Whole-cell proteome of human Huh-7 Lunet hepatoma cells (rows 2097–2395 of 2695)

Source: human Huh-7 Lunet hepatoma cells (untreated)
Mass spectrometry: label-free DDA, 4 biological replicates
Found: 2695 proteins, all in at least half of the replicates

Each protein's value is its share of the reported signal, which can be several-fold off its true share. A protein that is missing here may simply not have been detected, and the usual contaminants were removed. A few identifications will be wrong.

Serine hydroxymethyltransferase, cytosolic (SHMT1)	35 ppm, seen in 3 of 4
Epidermal growth factor receptor kinase substrate 8 (EPS8)	34 ppm
Thyroid receptor-interacting protein 6 (TRIP6)	34 ppm
Large ribosomal subunit protein uL22m (MRPL22)	34 ppm
Enoyl-CoA delta isomerase 2 (ECI2)	34 ppm
Nck-associated protein 1 (NCKAP1)	34 ppm
Cleavage stimulation factor subunit 1 (CSTF1)	34 ppm
Deoxyhypusine hydroxylase (DOHH)	34 ppm
Guanine nucleotide-binding protein subunit alpha-11 (GNA11)	34 ppm, seen in 3 of 4
Immunoglobulin superfamily member 1 (IGSF1)	34 ppm
Proline-rich protein PRCC (PRCC)	34 ppm, seen in 3 of 4
Dynamin-like GTPase OPA1, mitochondrial (OPA1)	34 ppm
Protein SON (SON)	34 ppm, seen in 3 of 4
Palmitoyltransferase ZDHHC5 (ZDHHC5)	34 ppm
Mitochondrial ornithine transporter 1 (SLC25A15)	34 ppm
Nuclear receptor-binding protein (NRBP1)	34 ppm, seen in 3 of 4
Syntaxin-5 (STX5)	34 ppm, seen in 3 of 4
Integrin alpha-1 (ITGA1)	34 ppm
START domain-containing protein 10 (STARD10)	34 ppm, seen in 3 of 4
Protein-lysine N-trimethyltransferase SMYD5 (SMYD5)	34 ppm
Cdc42 effector protein 4 (CDC42EP4)	34 ppm
DnaJ homolog subfamily C member 11 (DNAJC11)	34 ppm
Rap1 GTPase-GDP dissociation stimulator 1 (RAP1GDS1)	34 ppm
Golgi-specific brefeldin A-resistance guanine nucleotide exchange factor 1 (GBF1)	34 ppm
Peptidylprolyl isomerase domain and WD repeat-containing protein 1 (PPWD1)	34 ppm, seen in 3 of 4
Glycogen [starch] synthase, muscle (GYS1)	34 ppm
N-alpha-acetyltransferase 25, NatB auxiliary subunit (NAA25)	34 ppm, seen in 3 of 4
E3 ubiquitin-protein ligase BRE1A (RNF20)	34 ppm
Attractin (ATRN)	33 ppm
Deoxycytidylate deaminase (DCTD)	33 ppm, seen in 3 of 4
Acyl-protein thioesterase 2 (LYPLA2)	33 ppm, seen in 2 of 4
ER membrane protein complex subunit 2 (EMC2)	33 ppm, seen in 3 of 4
Trimeric intracellular cation channel type B (TMEM38B)	33 ppm, seen in 2 of 4
V-type proton ATPase subunit d 1 (ATP6V0D1)	33 ppm, seen in 2 of 4
Sodium-dependent multivitamin transporter (SLC5A6)	33 ppm
Nucleoporin NDC1 (NDC1)	33 ppm, seen in 3 of 4
NHL repeat-containing protein 2 (NHLRC2)	33 ppm, seen in 3 of 4
Leucine-rich repeat flightless-interacting protein 2 (LRRFIP2)	33 ppm, seen in 3 of 4
Ribosome biogenesis regulatory protein homolog (RRS1)	33 ppm
mRNA cap guanine-N(7) methyltransferase (RNMT)	33 ppm
N(6)-adenosine-methyltransferase catalytic subunit METTL3 (METTL3)	33 ppm, seen in 3 of 4
Mitogen-activated protein kinase 14 (MAPK14)	33 ppm
Cytosolic 5'-nucleotidase 3A (NT5C3A)	33 ppm
Dipeptidyl peptidase 9 (DPP9)	33 ppm, seen in 3 of 4
Polyadenylate-binding protein-interacting protein 2 (PAIP2)	33 ppm, seen in 2 of 4
Retinal rod rhodopsin-sensitive cGMP 3',5'-cyclic phosphodiesterase subunit delta (PDE6D)	33 ppm, seen in 3 of 4
Protein ZNRD2 (ZNRD2)	33 ppm, seen in 3 of 4
Histone-lysine N-methyltransferase SETD7 (SETD7)	33 ppm, seen in 3 of 4
Intraflagellar transport protein 25 homolog (IFT25)	33 ppm, seen in 2 of 4
RNA polymerase-associated protein RTF1 homolog (RTF1)	33 ppm
SR-related and CTD-associated factor 4 (SCAF4)	33 ppm
Cingulin (CGN)	33 ppm
Zinc finger C3HC-type protein 1 (ZC3HC1)	33 ppm, seen in 3 of 4
Protein scribble homolog (SCRIB)	33 ppm, seen in 3 of 4
GTPase-activating protein and VPS9 domain-containing protein 1 (GAPVD1)	33 ppm
DNA-directed RNA polymerase II subunit RPB3 (POLR2C)	33 ppm
MKI67 FHA domain-interacting nucleolar phosphoprotein (NIFK)	33 ppm, seen in 3 of 4
Glutamyl-tRNA(Gln) amidotransferase subunit C, mitochondrial (GATC)	33 ppm
Vacuolar protein sorting-associated protein 26B (VPS26B)	33 ppm, seen in 3 of 4
DNA primase small subunit (PRIM1)	32 ppm
5'-nucleotidase (NT5E)	32 ppm, seen in 3 of 4
Fibronectin type III domain-containing protein 3B (FNDC3B)	32 ppm
Small ribosomal subunit protein mS22 (MRPS22)	32 ppm
Coiled-coil domain-containing protein 6 (CCDC6)	32 ppm
Acetyl-coenzyme A transporter 1 (SLC33A1)	32 ppm, seen in 3 of 4
Large ribosomal subunit protein mL40 (MRPL40)	32 ppm, seen in 3 of 4
Monofunctional C1-tetrahydrofolate synthase, mitochondrial (MTHFD1L)	32 ppm
WD repeat-containing protein 70 (WDR70)	32 ppm
WD repeat-containing protein 5 (WDR5)	32 ppm, seen in 3 of 4
Cyclin-K (CCNK)	32 ppm, seen in 3 of 4
Nucleoredoxin (NXN)	32 ppm, seen in 2 of 4
Proteasome adapter and scaffold protein ECM29 (ECPAS)	32 ppm, seen in 3 of 4
Kinesin-like protein KIF13B (KIF13B)	32 ppm
Mitotic spindle assembly checkpoint protein MAD1 (MAD1L1)	32 ppm
Focal adhesion kinase 1 (PTK2)	32 ppm, seen in 3 of 4
Hexokinase-2 (HK2)	32 ppm, seen in 3 of 4
1-phosphatidylinositol 4,5-bisphosphate phosphodiesterase gamma-1 (PLCG1)	32 ppm
Glutamyl-tRNA(Gln) amidotransferase subunit A, mitochondrial (QRSL1)	32 ppm
Kinesin light chain 2 (KLC2)	31 ppm
Signal recognition particle 19 kDa protein (SRP19)	31 ppm
Protein NOXP20 (FAM114A1)	31 ppm, seen in 3 of 4
Epidermal growth factor receptor substrate 15-like 1 (EPS15L1)	31 ppm, seen in 3 of 4
Nucleolar protein 14 (NOP14)	31 ppm
Targeting protein for Xklp2 (TPX2)	31 ppm
Protein MON2 homolog (MON2)	31 ppm, seen in 3 of 4
Protein bicaudal D homolog 2 (BICD2)	31 ppm
Anoctamin-6 (ANO6)	31 ppm
Putative phospholipase B-like 2 (PLBD2)	31 ppm
Type 1 phosphatidylinositol 4,5-bisphosphate 4-phosphatase (PIP4P1)	31 ppm
Cilia- and flagella-associated protein 298 (CFAP298)	31 ppm, seen in 2 of 4
SH3 domain-containing kinase-binding protein 1 (SH3KBP1)	31 ppm, seen in 3 of 4
DnaJ homolog subfamily C member 13 (DNAJC13)	31 ppm
Phosphoenolpyruvate carboxykinase [GTP], mitochondrial (PCK2)	31 ppm, seen in 3 of 4
Protein Red (IK)	31 ppm
Translation initiation factor eIF2B subunit alpha (EIF2B1)	31 ppm, seen in 3 of 4
Long-chain fatty acid transport protein 4 (SLC27A4)	31 ppm
Ras-related protein Rab-35 (RAB35)	31 ppm, seen in 2 of 4
5'-AMP-activated protein kinase catalytic subunit alpha-1 (PRKAA1)	31 ppm
CLIP-associating protein 2 (CLASP2)	31 ppm
Vacuolar protein-sorting-associated protein 36 (VPS36)	31 ppm
SURP and G-patch domain-containing protein 1 (SUGP1)	31 ppm
Solute carrier family 26 member 6 (SLC26A6)	30 ppm, seen in 3 of 4
Pre-mRNA 3'-end-processing factor FIP1 (FIP1L1)	30 ppm
VPS10 domain-containing receptor SorCS2 (SORCS2)	30 ppm
Clathrin light chain A (CLTA)	30 ppm, seen in 3 of 4
Tyrosine-protein phosphatase non-receptor type 2 (PTPN2)	30 ppm
Symplekin (SYMPK)	30 ppm, seen in 3 of 4
Anion exchange protein 2 (SLC4A2)	30 ppm
Ferroptosis suppressor protein 1 (AIFM2)	30 ppm, seen in 2 of 4
Casein kinase I isoform alpha (CSNK1A1)	30 ppm
Uncharacterized protein C2orf72 (C2orf72)	30 ppm, seen in 3 of 4
Reticulocalbin-1 (RCN1)	30 ppm, seen in 2 of 4
Cyclin-G-associated kinase (GAK)	30 ppm
CCR4-NOT transcription complex subunit 11 (CNOT11)	30 ppm, seen in 3 of 4
Structural maintenance of chromosomes flexible hinge domain-containing protein 1 (SMCHD1)	30 ppm
Steroid receptor RNA activator 1 (SRA1)	30 ppm
E3 ubiquitin-protein ligase ARIH2 (ARIH2)	30 ppm, seen in 3 of 4
Splicing factor C9orf78 (C9orf78)	30 ppm
Adhesion G protein-coupled receptor E5 (ADGRE5)	30 ppm, seen in 3 of 4
General transcription factor 3C polypeptide 4 (GTF3C4)	30 ppm, seen in 3 of 4
Oxysterol-binding protein-related protein 8 (OSBPL8)	30 ppm, seen in 3 of 4
Mitochondrial glutamate carrier 1 (SLC25A22)	30 ppm
Serine/threonine-protein phosphatase 4 regulatory subunit 2 (PPP4R2)	30 ppm
Phosphatase and actin regulator 4 (PHACTR4)	30 ppm, seen in 3 of 4
U3 small nucleolar ribonucleoprotein protein MPP10 (MPHOSPH10)	29 ppm, seen in 3 of 4
Mitochondrial Rho GTPase 2 (RHOT2)	29 ppm
Transcriptional repressor p66-beta (GATAD2B)	29 ppm
F-box only protein 22 (FBXO22)	29 ppm, seen in 3 of 4
CDK5 regulatory subunit-associated protein 3 (CDK5RAP3)	29 ppm
Succinate-semialdehyde dehydrogenase, mitochondrial (ALDH5A1)	29 ppm, seen in 3 of 4
Beta-hexosaminidase subunit alpha (HEXA)	29 ppm, seen in 3 of 4
Ankyrin repeat and KH domain-containing protein 1 (ANKHD1)	29 ppm
Rab3 GTPase-activating protein non-catalytic subunit (RAB3GAP2)	29 ppm
Transcription factor GATA-4 (GATA4)	29 ppm
NEDD8-activating enzyme E1 catalytic subunit (UBA3)	29 ppm, seen in 2 of 4
Mitochondrial potassium channel (CCDC51)	29 ppm
Rho GTPase-activating protein 35 (ARHGAP35)	29 ppm
Vesicle-fusing ATPase (NSF)	29 ppm
Kinesin-like protein KIF2A (KIF2A)	28 ppm
Serpin B9 (SERPINB9)	28 ppm
Phosphatidylserine synthase 1 (PTDSS1)	28 ppm, seen in 2 of 4
Leucine-rich repeat transmembrane protein FLRT3 (FLRT3)	28 ppm, seen in 3 of 4
Liprin-alpha-1 (PPFIA1)	28 ppm
Aldehyde dehydrogenase X, mitochondrial (ALDH1B1)	28 ppm, seen in 3 of 4
Ribosomal RNA processing protein 1 homolog B (RRP1B)	28 ppm
Nuclear pore complex protein Nup153 (NUP153)	28 ppm
Leucine-rich repeat flightless-interacting protein 1 (LRRFIP1)	28 ppm
E3 ubiquitin-protein ligase UBR4 (UBR4)	28 ppm
Ubiquitin-conjugating enzyme E2 R1 (CDC34)	28 ppm
Cdc42 effector protein 1 (CDC42EP1)	28 ppm
Guanylate kinase (GUK1)	28 ppm, seen in 3 of 4
Thioredoxin-related transmembrane protein 4 (TMX4)	28 ppm, seen in 2 of 4
N-acylneuraminate cytidylyltransferase (CMAS)	28 ppm, seen in 3 of 4
Calmodulin-regulated spectrin-associated protein 3 (CAMSAP3)	28 ppm, seen in 3 of 4
Phytanoyl-CoA dioxygenase, peroxisomal (PHYH)	28 ppm, seen in 2 of 4
Interferon regulatory factor 3 (IRF3)	28 ppm, seen in 3 of 4
YLP motif-containing protein 1 (YLPM1)	28 ppm
Methyl-CpG-binding domain protein 3 (MBD3)	28 ppm, seen in 3 of 4
Mannose-P-dolichol utilization defect 1 protein (MPDU1)	28 ppm, seen in 3 of 4
Plasma membrane calcium-transporting ATPase 2 (ATP2B2)	28 ppm, seen in 3 of 4
Nuclear factor NF-kappa-B p105 subunit (NFKB1)	28 ppm
Calpastatin (CAST)	28 ppm, seen in 2 of 4
1-acyl-sn-glycerol-3-phosphate acyltransferase beta (AGPAT2)	28 ppm
Nuclear pore complex protein Nup88 (NUP88)	28 ppm, seen in 3 of 4
Acylphosphatase-1 (ACYP1)	27 ppm, seen in 2 of 4
Alpha-1,3/1,6-mannosyltransferase ALG2 (ALG2)	27 ppm
Choline transporter-like protein 1 (SLC44A1)	27 ppm
Alpha-ketoglutarate dehydrogenase component 4 (KGD4)	27 ppm, seen in 3 of 4
Cytosolic iron-sulfur assembly component 2B (CIAO2B)	27 ppm, seen in 3 of 4
Protein phosphatase 3 catalytic subunit alpha (PPP3CA)	27 ppm
LIM domain-containing protein 1 (LIMD1)	27 ppm, seen in 3 of 4
Dystrophin (DMD)	27 ppm, seen in 3 of 4
Inner nuclear membrane protein Man1 (LEMD3)	27 ppm
Protein Hook homolog 3 (HOOK3)	27 ppm
Transcription initiation factor IIB (GTF2B)	27 ppm
DNA-3-methyladenine glycosylase (MPG)	27 ppm, seen in 3 of 4
FAST kinase domain-containing protein 4 (TBRG4)	27 ppm, seen in 2 of 4
Guanine nucleotide exchange factor VAV2 (VAV2)	27 ppm, seen in 2 of 4
NADH dehydrogenase [ubiquinone] 1 beta subcomplex subunit 11, mitochondrial (NDUFB11)	27 ppm, seen in 2 of 4
Alpha-parvin (PARVA)	27 ppm
Parafibromin (CDC73)	27 ppm, seen in 2 of 4
Ubiquinol-cytochrome c reductase complex assembly factor 2 (UQCC2)	27 ppm, seen in 3 of 4
RNA-binding protein 26 (RBM26)	27 ppm
Target of EGR1 protein 1 (TOE1)	27 ppm, seen in 3 of 4
Zinc finger protein 638 (ZNF638)	27 ppm
NADH dehydrogenase [ubiquinone] 1 beta subcomplex subunit 5, mitochondrial (NDUFB5)	27 ppm, seen in 2 of 4
3-hydroxyanthranilate 3,4-dioxygenase (HAAO)	27 ppm, seen in 2 of 4
Galectin-related protein (LGALSL)	27 ppm, seen in 3 of 4
Small ribosomal subunit protein mS25 (MRPS25)	27 ppm
2-oxoisovalerate dehydrogenase subunit alpha, mitochondrial (BCKDHA)	27 ppm, seen in 3 of 4
Serine/threonine-protein phosphatase 2A 56 kDa regulatory subunit delta isoform (PPP2R5D)	27 ppm, seen in 2 of 4
Cell adhesion molecule CEACAM1 (CEACAM1)	27 ppm, seen in 2 of 4
SRSF protein kinase 1 (SRPK1)	26 ppm
DnaJ homolog subfamily C member 1 (DNAJC1)	26 ppm, seen in 3 of 4
Probable rRNA-processing protein EBP2 (EBNA1BP2)	26 ppm
Transcriptional coactivator YAP1 (YAP1)	26 ppm, seen in 3 of 4
UBX domain-containing protein 7 (UBXN7)	26 ppm
Chromosome alignment-maintaining phosphoprotein 1 (CHAMP1)	26 ppm, seen in 3 of 4
NADH dehydrogenase [ubiquinone] 1 alpha subcomplex subunit 6 (NDUFA6)	26 ppm, seen in 2 of 4
Regulator of microtubule dynamics protein 1 (RMDN1)	26 ppm, seen in 3 of 4
Protein sel-1 homolog 3 (SEL1L3)	26 ppm, seen in 3 of 4
Isocitrate dehydrogenase [NAD] subunit beta, mitochondrial (IDH3B)	26 ppm
CD44 antigen (CD44)	26 ppm, seen in 3 of 4
Tyrosine-protein kinase Yes (YES1)	26 ppm
CWF19-like protein 1 (CWF19L1)	26 ppm
Large ribosomal subunit protein uL23m (MRPL23)	26 ppm, seen in 2 of 4
Microfibrillar-associated protein 1 (MFAP1)	26 ppm, seen in 3 of 4
Inverted formin-2 (INF2)	26 ppm
Coiled-coil domain-containing protein 22 (CCDC22)	26 ppm, seen in 3 of 4
Elongator complex protein 2 (ELP2)	26 ppm
Ergosterol biosynthetic protein 28 homolog (ERG28)	26 ppm, seen in 2 of 4
Heme oxygenase 1 (HMOX1)	26 ppm, seen in 2 of 4
Transmembrane emp24 domain-containing protein 4 (TMED4)	26 ppm, seen in 2 of 4
[F-actin]-monooxygenase MICAL3 (MICAL3)	25 ppm, seen in 3 of 4
Vitamin K epoxide reductase complex subunit 1-like protein 1 (VKORC1L1)	25 ppm, seen in 2 of 4
Divergent protein kinase domain 2A (DIPK2A)	25 ppm
E3 ubiquitin-protein ligase BRE1B (RNF40)	25 ppm
Beta-hexosaminidase subunit beta (HEXB)	25 ppm, seen in 2 of 4
Phosphopentomutase (PGM2)	25 ppm, seen in 2 of 4
Proteasome assembly chaperone 3 (PSMG3)	25 ppm, seen in 3 of 4
Ataxin-2 (ATXN2)	25 ppm
Unconventional myosin-Ic (MYO1C)	25 ppm, seen in 3 of 4
Ras-associated and pleckstrin homology domains-containing protein 1 (RAPH1)	25 ppm, seen in 3 of 4
Cytosolic purine 5'-nucleotidase (NT5C2)	25 ppm, seen in 3 of 4
Serine/threonine-protein phosphatase 4 regulatory subunit 3A (PPP4R3A)	25 ppm, seen in 3 of 4
Peptidyl-prolyl cis-trans isomerase G (PPIG)	25 ppm
Medium-chain specific acyl-CoA dehydrogenase, mitochondrial (ACADM)	25 ppm, seen in 2 of 4
THO complex subunit 6 (THOC6)	25 ppm
DnaJ homolog subfamily C member 10 (DNAJC10)	25 ppm
DnaJ homolog subfamily C member 17 (DNAJC17)	25 ppm, seen in 3 of 4
Chromodomain-helicase-DNA-binding protein 8 (CHD8)	25 ppm, seen in 3 of 4
Prospero homeobox protein 1 (PROX1)	25 ppm, seen in 3 of 4
ER membrane protein complex subunit 4 (EMC4)	25 ppm, seen in 3 of 4
PDZ and LIM domain protein 3 (PDLIM3)	25 ppm
Dynactin subunit 4 (DCTN4)	25 ppm
DNA-directed RNA polymerase II subunit RPB2 (POLR2B)	25 ppm, seen in 3 of 4
Glutamate--cysteine ligase catalytic subunit (GCLC)	25 ppm, seen in 3 of 4
Alpha-globin transcription factor CP2 (TFCP2)	25 ppm, seen in 2 of 4
Testis-expressed protein 10 (TEX10)	25 ppm, seen in 3 of 4
U4/U6 small nuclear ribonucleoprotein Prp3 (PRPF3)	25 ppm
Transcription initiation factor IIE subunit beta (GTF2E2)	25 ppm
Aldo-keto reductase family 1 member B10 (AKR1B10)	25 ppm, seen in 2 of 4
Rhophilin-2 (RHPN2)	24 ppm, seen in 3 of 4
Protein PRRC2A (PRRC2A)	24 ppm
Galactokinase (GALK1)	24 ppm, seen in 3 of 4
Electron transfer flavoprotein-ubiquinone oxidoreductase, mitochondrial (ETFDH)	24 ppm
Equilibrative nucleoside transporter 1 (SLC29A1)	24 ppm, seen in 3 of 4
Actin-related protein 10 (ACTR10)	24 ppm, seen in 3 of 4
Merlin (NF2)	24 ppm, seen in 3 of 4
Amine oxidase [flavin-containing] A (MAOA)	24 ppm, seen in 3 of 4
Cytochrome c oxidase assembly factor 7 (COA7)	24 ppm, seen in 2 of 4
SWI/SNF-related matrix-associated actin-dependent regulator of chromatin subfamily A member 4 (SMARCA4)	24 ppm
Protein canopy homolog 3 (CNPY3)	24 ppm, seen in 3 of 4
Sperm-associated antigen 7 (SPAG7)	24 ppm, seen in 2 of 4
COMM domain-containing protein 6 (COMMD6)	24 ppm, seen in 3 of 4
Ubiquitin carboxyl-terminal hydrolase 24 (USP24)	24 ppm, seen in 3 of 4
Ceramide transfer protein (CERT1)	24 ppm, seen in 3 of 4
RalBP1-associated Eps domain-containing protein 1 (REPS1)	24 ppm
Spermatid perinuclear RNA-binding protein (STRBP)	24 ppm, seen in 3 of 4
Deoxyribonuclease TATDN1 (TATDN1)	24 ppm
Solute carrier family 67 member A1 (SLC67A1)	24 ppm, seen in 2 of 4
Endoplasmic reticulum lectin 1 (ERLEC1)	24 ppm, seen in 3 of 4
Ubiquitin-protein ligase E3A (UBE3A)	24 ppm
Probable ATP-dependent RNA helicase DDX10 (DDX10)	24 ppm
Sister chromatid cohesion protein PDS5 homolog A (PDS5A)	24 ppm
Transmembrane protein 263 (TMEM263)	23 ppm, seen in 2 of 4
LEM domain-containing protein 2 (LEMD2)	23 ppm
Intersectin-1 (ITSN1)	23 ppm, seen in 3 of 4
Tensin-3 (TNS3)	23 ppm, seen in 2 of 4
Dehydrogenase/reductase SDR family member 4 (DHRS4)	23 ppm, seen in 2 of 4
Partitioning defective 3 homolog (PARD3)	23 ppm
Persulfide dioxygenase ETHE1, mitochondrial (ETHE1)	23 ppm, seen in 3 of 4
GDH/6PGL endoplasmic bifunctional protein (H6PD)	23 ppm, seen in 3 of 4
Heat shock-related 70 kDa protein 2 (HSPA2)	23 ppm, seen in 2 of 4
Protein RRP5 homolog (PDCD11)	23 ppm
Sodium-coupled neutral amino acid symporter 2 (SLC38A2)	23 ppm, seen in 2 of 4
Threonine synthase-like 1 (THNSL1)	23 ppm, seen in 3 of 4
Nucleolar complex protein 3 homolog (NOC3L)	23 ppm, seen in 3 of 4
V-type proton ATPase subunit D (ATP6V1D)	23 ppm, seen in 2 of 4
Rab3 GTPase-activating protein catalytic subunit (RAB3GAP1)	23 ppm, seen in 3 of 4
Anillin (ANLN)	23 ppm
Heparan sulfate 2-O-sulfotransferase 1 (HS2ST1)	23 ppm, seen in 2 of 4
Probable ATP-dependent RNA helicase DDX47 (DDX47)	22 ppm, seen in 2 of 4
Mitochondrial intermembrane space import and assembly protein 40 (CHCHD4)	22 ppm, seen in 2 of 4
Caspase-3 (CASP3)	22 ppm
Rab GTPase-activating protein 1 (RABGAP1)	22 ppm, seen in 3 of 4
ATP-binding cassette sub-family B member 10, mitochondrial (ABCB10)	22 ppm, seen in 3 of 4
Kinesin-like protein KIF1B (KIF1B)	22 ppm
Exocyst complex component 7 (EXOC7)	22 ppm, seen in 3 of 4
Cell division cycle-associated protein 3 (CDCA3)	22 ppm, seen in 3 of 4
Egl nine homolog 1 (EGLN1)	22 ppm, seen in 3 of 4
Guanine nucleotide-binding protein subunit alpha-13 (GNA13)	22 ppm
Major facilitator superfamily domain-containing protein 8 (MFSD8)	22 ppm, seen in 3 of 4
Serine/threonine-protein kinase PAK 1 (PAK1)	22 ppm
Polypyrimidine tract-binding protein 3 (PTBP3)	22 ppm, seen in 2 of 4
17S U2 SnRNP complex component HTATSF1 (HTATSF1)	22 ppm
ATPase MORC2 (MORC2)	22 ppm, seen in 3 of 4
Cytochrome b-c1 complex subunit 9 (UQCR10)	22 ppm, seen in 2 of 4
Mitochondrial import inner membrane translocase subunit Tim10 (TIMM10)	22 ppm, seen in 2 of 4